== PE O-16:0_20:5 ==

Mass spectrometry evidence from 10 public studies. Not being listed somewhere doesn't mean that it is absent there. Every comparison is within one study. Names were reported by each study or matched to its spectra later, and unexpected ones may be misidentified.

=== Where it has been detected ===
* tongue (Homo sapiens): 1 study
* MCF-7 cells (Homo sapiens): 1 study
* A549 cells (Homo sapiens): 1 study
* MIA PaCa-2 cells (Homo sapiens): 1 study
* adrenal gland (Mus musculus): 1 study
* bone marrow-derived macrophages (Mus musculus): 1 study
* liver (Mus musculus): 1 study
* CD8+ T cells (Mus musculus): 1 study
* spleen (Myotis lucifugus): 1 study
* spleen (Myotis lucifugus with Pseudogymnoascus destructans): 1 study
* white adipose tissue (Myotis lucifugus): 1 study

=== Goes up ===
* bone marrow-derived macrophages differentiated in culture from C57BL/6J mice; TLR9 ligand (24 h) vs untreated: 1.6-fold (n=4)
* bone marrow-derived macrophages differentiated in culture from C57BL/6J mice; TLR7 ligand (48 h) vs untreated: 2.4-fold (n=4)
* bone marrow-derived macrophages differentiated in culture from C57BL/6J mice; TLR9 ligand (48 h) vs untreated: 1.5-fold (n=4)
* activated OT-I CD8+ T cells from mice expanded in culture; phosphoethanolamine (1 day) vs control medium: 7.3-fold (n=5)
* activated OT-I CD8+ T cells from mice expanded in culture; phosphoethanolamine (3 days) vs control medium: 2.7-fold (n=5)
* activated OT-I CD8+ T cells from mice expanded in culture; phosphoethanolamine (5 days) vs control medium: 4.3-fold (n=5)

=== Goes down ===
* human MiaPaCa2 pancreatic cancer cells; gemcitabine-resistant vs control: 1.7-fold (n=3)